Protein abundance in parental human JMSU1 bladder cancer cells [1-240 of 9146]

JMSU1 is a human cell line from muscle-invasive urothelial bladder carcinoma that carries an amplification of the FGFR1 gene, which encodes a receptor tyrosine kinase. These are the untreated parental cells, which are sensitive to the pan-FGFR inhibitor erdafitinib. Whole-cell lysates were digested and measured by label-free data-independent acquisition mass spectrometry.

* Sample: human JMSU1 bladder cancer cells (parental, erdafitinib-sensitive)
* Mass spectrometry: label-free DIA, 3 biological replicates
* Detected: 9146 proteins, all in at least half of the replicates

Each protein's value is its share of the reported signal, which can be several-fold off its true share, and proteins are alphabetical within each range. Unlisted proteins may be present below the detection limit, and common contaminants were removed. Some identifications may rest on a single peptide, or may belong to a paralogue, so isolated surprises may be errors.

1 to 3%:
* ACTB, Actin, cytoplasmic 1 [P60709]
* GAPDH, Glyceraldehyde-3-phosphate dehydrogenase [P04406]

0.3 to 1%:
* ENO1, Alpha-enolase [P06733]
* H1-1, Histone H1.1 [Q02539]
* H4C1, Histone H4 [P62805]
* MTHFD1, C-1-tetrahydrofolate synthase, cytoplasmic [P11586]
* NPM1, Nucleophosmin [P06748]
* PPP2R1A, Serine/threonine-protein phosphatase 2A 65 kDa regulatory subunit A alpha isoform [P30153]
* RBBP7, Histone-binding protein RBBP7 [Q16576]
* VIM, Vimentin [P08670]

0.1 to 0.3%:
* AHSA1, Activator of 90 kDa heat shock protein ATPase homolog 1 [O95433]
* ANXA2, Annexin A2 [P07355]
* ARCN1, Coatomer subunit delta [P48444]
* CAPN7, Calpain-7 [Q9Y6W3]
* CAVIN1, Caveolae-associated protein 1 [Q6NZI2]
* CDK1, Cyclin-dependent kinase 1 [P06493]
* CPS1, Carbamoyl-phosphate synthase [ammonia], mitochondrial [P31327]
* DEK, Protein DEK [P35659]
* DERL1, Derlin-1 [Q9BUN8]
* DSG2, Desmoglein-2 [Q14126]
* EEF2, Elongation factor 2 [P13639]
* ERGIC3, Endoplasmic reticulum-Golgi intermediate compartment protein 3 [Q9Y282]
* GOPC, Golgi-associated PDZ and coiled-coil motif-containing protein [Q9HD26]
* H1-4, Histone H1.4 [P10412]
* H1-5, Histone H1.5 [P16401]
* H2BC5, Histone H2B type 1-D [P58876]
* HERC1, Probable E3 ubiquitin-protein ligase HERC1 [Q15751]
* HSP90AA1, Heat shock protein HSP 90-alpha [P07900]
* HSP90AB1, Heat shock protein HSP 90-beta [P08238]
* HSP90B1, Endoplasmin [P14625]
* HSPA5, Endoplasmic reticulum chaperone BiP [P11021]
* HSPE1, 10 kDa heat shock protein, mitochondrial [P61604]
* KRT18, Keratin, type I cytoskeletal 18 [P05783]
* KRT8, Keratin, type II cytoskeletal 8 [P05787]
* LDHA, L-lactate dehydrogenase A chain [P00338]
* LMNA, Prelamin-A/C [P02545]
* MPST, 3-mercaptopyruvate sulfurtransferase [P25325]
* MYO18A, Unconventional myosin-XVIIIa [Q92614]
* NME1, Nucleoside diphosphate kinase A [P15531]
* PFN1, Profilin-1 [P07737]
* PKM, Pyruvate kinase PKM [P14618]
* PLEC, Plectin [Q15149]
* PPIA, Peptidyl-prolyl cis-trans isomerase A [P62937]
* PRDX1, Peroxiredoxin-1 [Q06830]
* RCC1, Regulator of chromosome condensation [P18754]
* RPL15, Large ribosomal subunit protein eL15 [P61313]
* RPS27A, Ubiquitin-ribosomal protein eS31 fusion protein [P62979]
* SDHA, Succinate dehydrogenase [ubiquinone] flavoprotein subunit, mitochondrial [P31040]
* SRP72, Signal recognition particle subunit SRP72 [O76094]
* SRSF3, Serine/arginine-rich splicing factor 3 [P84103]
* TOP1, DNA topoisomerase 1 [P11387]
* TPI1, Triosephosphate isomerase [P60174]
* TUBA1C, Tubulin alpha-1C chain [Q9BQE3]
* TUBB, Tubulin beta chain [P07437]
* TUBB3, Tubulin beta-3 chain [Q13509]
* TUBB4B, Tubulin beta-4B chain [P68371]
* TUBB6, Tubulin beta-6 chain [Q9BUF5]

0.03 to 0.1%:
* ACTN1, Alpha-actinin-1 [P12814]
* ACTN4, Alpha-actinin-4 [O43707]
* ADGRG6, Adhesion G-protein coupled receptor G6 [Q86SQ4]
* AHNAK, Neuroblast differentiation-associated protein AHNAK [Q09666]
* ALDH4A1, Delta-1-pyrroline-5-carboxylate dehydrogenase, mitochondrial [P30038]
* ALDOA, Fructose-bisphosphate aldolase A [P04075]
* ANXA1, Annexin A1 [P04083]
* ARFGAP2, ADP-ribosylation factor GTPase-activating protein 2 [Q8N6H7]
* ARFGEF1, Brefeldin A-inhibited guanine nucleotide-exchange protein 1 [Q9Y6D6]
* ATAD2, ATPase family AAA domain-containing protein 2 [Q6PL18]
* ATP5F1A, ATP synthase F(1) complex subunit alpha, mitochondrial [P25705]
* ATP5F1B, ATP synthase F(1) complex subunit beta, mitochondrial [P06576]
* BOD1L1, Biorientation of chromosomes in cell division protein 1-like 1 [Q8NFC6]
* BRD1, Bromodomain-containing protein 1 [O95696]
* BRD3, Bromodomain-containing protein 3 [Q15059]
* BTAF1, TATA-binding protein-associated factor 172 [O14981]
* CALR, Calreticulin [P27797]
* CDC42, Cell division control protein 42 homolog [P60953]
* CDK5, Cyclin-dependent kinase 5 [Q00535]
* CDK5RAP3, CDK5 regulatory subunit-associated protein 3 [Q96JB5]
* CEP250, Centrosome-associated protein CEP250 [Q9BV73]
* CHD1L, Chromodomain-helicase-DNA-binding protein 1-like [Q86WJ1]
* COPG1, Coatomer subunit gamma-1 [Q9Y678]
* CSPG4, Chondroitin sulfate proteoglycan 4 [Q6UVK1]
* CTBP2, C-terminal-binding protein 2 [P56545]
* CYB5R2, NADH-cytochrome b5 reductase 2 [Q6BCY4]
* CYB5R3, NADH-cytochrome b5 reductase 3 [P00387]
* DARS1, Aspartate--tRNA ligase, cytoplasmic [P14868]
* DDX17, Probable ATP-dependent RNA helicase DDX17 [Q92841]
* DDX23, Probable ATP-dependent RNA helicase DDX23 [Q9BUQ8]
* DERPC, Decreased expression in renal and prostate cancer protein [P0CG12]
* DIAPH1, Protein diaphanous homolog 1 [O60610]
* DNAJC6, Auxilin [O75061]
* DNM1, Dynamin-1 [Q05193]
* EEF1G, Elongation factor 1-gamma [P26641]
* EGFR, Epidermal growth factor receptor [P00533]
* EIF2AK4, eIF-2-alpha kinase GCN2 [Q9P2K8]
* EIF4A1, Eukaryotic initiation factor 4A-I [P60842]
* ERC1, ELKS/Rab6-interacting/CAST family member 1 [Q8IUD2]
* ERP29, Endoplasmic reticulum resident protein 29 [P30040]
* ESD, S-formylglutathione hydrolase [P10768]
* EZR, Ezrin [P15311]
* FAM114A1, Protein NOXP20 [Q8IWE2]
* FANCI, Fanconi anemia group I protein [Q9NVI1]
* FASN, Fatty acid synthase [P49327]
* FHL2, Four and a half LIM domains protein 2 [Q14192]
* FKBP5, Peptidyl-prolyl cis-trans isomerase FKBP5 [Q13451]
* FLNA, Filamin-A [P21333]
* FLNB, Filamin-B [O75369]
* FLNC, Filamin-C [Q14315]
* FN1, Fibronectin [P02751]
* FXR2, RNA-binding protein FXR2 [P51116]
* G3BP1, Ras GTPase-activating protein-binding protein 1 [Q13283]
* G3BP2, Ras GTPase-activating protein-binding protein 2 [Q9UN86]
* GLT8D1, Glycosyltransferase 8 domain-containing protein 1 [Q68CQ7]
* GLUD1, Glutamate dehydrogenase 1, mitochondrial [P00367]
* GMPS, GMP synthase [glutamine-hydrolyzing] [P49915]
* GOLGB1, Golgin subfamily B member 1 [Q14789]
* GPHN, Gephyrin [Q9NQX3]
* GSTP1, Glutathione S-transferase P [P09211]
* H2AC4/H2AC25/H2AC6, Histone H2A type 1-B/E [P04908]
* H2AZ1/H2AZ2, Histone H2A.Z [P0C0S5]
* HARS2, Histidine--tRNA ligase, mitochondrial [P49590]
* HECTD1, E3 ubiquitin-protein ligase HECTD1 [Q9ULT8]
* HERC2, E3 ubiquitin-protein ligase HERC2 [O95714]
* HMGB1, High mobility group protein B1 [P09429]
* HMGB2, High mobility group protein B2 [P26583]
* HNRNPA1, Heterogeneous nuclear ribonucleoprotein A1 [P09651]
* HNRNPA2B1, Heterogeneous nuclear ribonucleoproteins A2/B1 [P22626]
* HNRNPC, Heterogeneous nuclear ribonucleoproteins C1/C2 [P07910]
* HNRNPF, Heterogeneous nuclear ribonucleoprotein F [P52597]
* HNRNPK, Heterogeneous nuclear ribonucleoprotein K [P61978]
* HSPA8, Heat shock cognate 71 kDa protein [P11142]
* HSPB1, Heat shock protein beta-1 [P04792]
* HSPH1, Heat shock protein 105 kDa [Q92598]
* ILF3, Interleukin enhancer-binding factor 3 [Q12906]
* IMPDH2, Inosine-5'-monophosphate dehydrogenase 2 [P12268]
* IQGAP1, Ras GTPase-activating-like protein IQGAP1 [P46940]
* ITGB4, Integrin beta-4 [P16144]
* ITPR3, Inositol 1,4,5-trisphosphate-gated calcium channel ITPR3 [Q14573]
* KANK2, KN motif and ankyrin repeat domain-containing protein 2 [Q63ZY3]
* KIAA1671, Uncharacterized protein KIAA1671 [Q9BY89]
* KIDINS220, Kinase D-interacting substrate of 220 kDa [Q9ULH0]
* KIF13A, Kinesin-like protein KIF13A [Q9H1H9]
* KRT7, Keratin, type II cytoskeletal 7 [P08729]
* LAMB2, Laminin subunit beta-2 [P55268]
* LDHB, L-lactate dehydrogenase B chain [P07195]
* LGALS1, Galectin-1 [P09382]
* LGALSL, Galectin-related protein [Q3ZCW2]
* LIMA1, LIM domain and actin-binding protein 1 [Q9UHB6]
* LMNB2, Lamin-B2 [Q03252]
* LRRC40, Leucine-rich repeat-containing protein 40 [Q9H9A6]
* MACF1, Microtubule-actin cross-linking factor 1, isoforms 1/2/3/4/5 [Q9UPN3]
* MCM7, DNA replication licensing factor MCM7 [P33993]
* MIOS, GATOR2 complex protein MIOS [Q9NXC5]
* MSH2, DNA mismatch repair protein Msh2 [P43246]
* MTF2, Metal-response element-binding transcription factor 2 [Q9Y483]
* MYH9, Myosin-9 [P35579]
* NCL, Nucleolin [P19338]
* NEDD4L, E3 ubiquitin-protein ligase NEDD4-like [Q96PU5]
* NIPBL, Nipped-B-like protein [Q6KC79]
* NONO, Non-POU domain-containing octamer-binding protein [Q15233]
* NSMCE3, Non-structural maintenance of chromosomes element 3 homolog [Q96MG7]
* NUF2, Kinetochore protein Nuf2 [Q9BZD4]
* NUMA1, Nuclear mitotic apparatus protein 1 [Q14980]
* NUP153, Nuclear pore complex protein Nup153 [P49790]
* OCIAD1, OCIA domain-containing protein 1 [Q9NX40]
* PAPOLA, Poly(A) polymerase alpha [P51003]
* PARK7, Parkinson disease protein 7 [Q99497]
* PBK, Lymphokine-activated killer T-cell-originated protein kinase [Q96KB5]
* PBXIP1, Pre-B-cell leukemia transcription factor-interacting protein 1 [Q96AQ6]
* PCCA, Propionyl-CoA carboxylase alpha chain, mitochondrial [P05165]
* PCNT, Pericentrin [O95613]
* PDIA3, Protein disulfide-isomerase A3 [P30101]
* PLCB3, 1-phosphatidylinositol 4,5-bisphosphate phosphodiesterase beta-3 [Q01970]
* PLCG2, 1-phosphatidylinositol 4,5-bisphosphate phosphodiesterase gamma-2 [P16885]
* PPP1CA, Serine/threonine-protein phosphatase PP1-alpha catalytic subunit [P62136]
* PRDX6, Peroxiredoxin-6 [P30041]
* PRMT3, Protein arginine N-methyltransferase 3 [O60678]
* PSMA4, Proteasome subunit alpha type-4 [P25789]
* PTMA, Prothymosin alpha [P06454]
* PTMS, Parathymosin [P20962]
* PTPN13, Tyrosine-protein phosphatase non-receptor type 13 [Q12923]
* PTRHD1, Putative peptidyl-tRNA hydrolase PTRHD1 [Q6GMV3]
* RAN, GTP-binding nuclear protein Ran [P62826]
* RBP7, Retinoid-binding protein 7 [Q96R05]
* RCC2, Protein RCC2 [Q9P258]
* RNF40, E3 ubiquitin-protein ligase BRE1B [O75150]
* ROCK1, Rho-associated protein kinase 1 [Q13464]
* ROCK2, Rho-associated protein kinase 2 [O75116]
* RPL17, Large ribosomal subunit protein uL22 [P18621]
* RPL18, Large ribosomal subunit protein eL18 [Q07020]
* RPL23, Large ribosomal subunit protein uL14 [P62829]
* RPL27, Large ribosomal subunit protein eL27 [P61353]
* RPL6, Large ribosomal subunit protein eL6 [Q02878]
* RPLP0, Large ribosomal subunit protein uL10 [P05388]
* RPS14, Small ribosomal subunit protein uS11 [P62263]
* RPS18, Small ribosomal subunit protein uS13 [P62269]
* RPS28, Small ribosomal subunit protein eS28 [P62857]
* RPS3, Small ribosomal subunit protein uS3 [P23396]
* RPS3A, Small ribosomal subunit protein eS1 [P61247]
* RPS7, Small ribosomal subunit protein eS7 [P62081]
* RPSA, Small ribosomal subunit protein uS2 [P08865]
* RRBP1, Ribosome-binding protein 1 [Q9P2E9]
* RTN4, Reticulon-4 [Q9NQC3]
* S100A11, Protein S100-A11 [P31949]
* SAFB2, Scaffold attachment factor B2 [Q14151]
* SARS1, Serine--tRNA ligase, cytoplasmic [P49591]
* SEPTIN11, Septin-11 [Q9NVA2]
* SFPQ, Splicing factor, proline- and glutamine-rich [P23246]
* SLC6A9, Sodium- and chloride-dependent glycine transporter 1 [P48067]
* SNIP1, Smad nuclear-interacting protein 1 [Q8TAD8]
* SNX5, Sorting nexin-5 [Q9Y5X3]
* SPRYD3, SPRY domain-containing protein 3 [Q8NCJ5]
* SPTAN1, Spectrin alpha chain, non-erythrocytic 1 [Q13813]
* SRSF4, Serine/arginine-rich splicing factor 4 [Q08170]
* STMN1, Stathmin [P16949]
* STOM, Stomatin [P27105]
* SUMO2, Small ubiquitin-related modifier 2 [P61956]
* TARS1, Threonine--tRNA ligase 1, cytoplasmic [P26639]
* TBL1XR1, F-box-like/WD repeat-containing protein TBL1XR1 [Q9BZK7]
* TDRKH, Tudor and KH domain-containing protein [Q9Y2W6]
* TEX30, Testis-expressed protein 30 [Q5JUR7]
* TIMM23, Mitochondrial import inner membrane translocase subunit Tim23 [O14925]
* TM9SF4, Transmembrane 9 superfamily member 4 [Q92544]
* TOE1, Target of EGR1 protein 1 [Q96GM8]
* TP53, Cellular tumor antigen p53 [P04637]
* TPP2, Tripeptidyl-peptidase 2 [P29144]
* TRIR, Telomerase RNA component interacting RNase [Q9BQ61]
* TUBA4A, Tubulin alpha-4A chain [P68366]
* TUBGCP2, Gamma-tubulin complex component 2 [Q9BSJ2]
* UBE4A, Ubiquitin conjugation factor E4 A [Q14139]
* UBR4, E3 ubiquitin-protein ligase UBR4 [Q5T4S7]
* UCHL1, Ubiquitin carboxyl-terminal hydrolase isozyme L1 [P09936]
* UTRN, Utrophin [P46939]
* VCL, Vinculin [P18206]
* WDR3, WD repeat-containing protein 3 [Q9UNX4]
* XRN1, 5'-3' exoribonuclease 1 [Q8IZH2]
* YBX2, Y-box-binding protein 2 [Q9Y2T7]
* YWHAE, 14-3-3 protein epsilon [P62258]
* YWHAG, 14-3-3 protein gamma [P61981]
* YWHAZ, 14-3-3 protein zeta/delta [P63104]
* ZC3H11A, Zinc finger CCCH domain-containing protein 11A [O75152]

Glycolytic enzymes (GAPDH, ENO1, PKM, LDHA), cytoplasmic actin, histones and chaperones such as HSP90 and BiP lead the list, as expected for a proliferating cell line. Vimentin sits alongside the epithelial keratins 8 and 18, so these carcinoma cells express both epithelial and mesenchymal intermediate filaments.